## Cricetulus griseus I79_017658 Sulfatase-modifying factor 2 [G3I2M0]

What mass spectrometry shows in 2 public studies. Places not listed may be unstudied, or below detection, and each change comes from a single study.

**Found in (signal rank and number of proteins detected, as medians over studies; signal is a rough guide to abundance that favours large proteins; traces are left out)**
• CHO-K1GS cells	#1600 of 4700 (1 study)
• CHO-K1 cells	#1800 of 5000 (2 studies, 1400 to 2200)

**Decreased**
• non-antibody-producing CHO-K1GS cells grown in shake-flask culture; stationary phase (168 h) vs exponential growth phase (96 h): 1.6-fold (n=4)